# putA (Bifunctional protein PutA) in Klebsiella pneumoniae

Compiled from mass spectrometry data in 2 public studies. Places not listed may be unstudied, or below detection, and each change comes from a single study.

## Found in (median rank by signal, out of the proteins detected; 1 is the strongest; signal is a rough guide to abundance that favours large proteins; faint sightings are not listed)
• cultured cells — #580 of 1900 (2 studies, 110 to 1100)

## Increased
• PaDBS1R1-resistant Klebsiella pneumoniae grown in LB medium vs PaDBS1R1-sensitive Klebsiella pneumoniae grown in LB medium; resistant vs sensitive strain, both grown with 5.8 µmol/L PaDBS1R1: 2.4x (n=3)

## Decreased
• PaDBS1R1-sensitive Klebsiella pneumoniae grown in LB medium; PaDBS1R1 (5.8 µmol/L) vs untreated, in sensitive strain: 1.9x (n=3)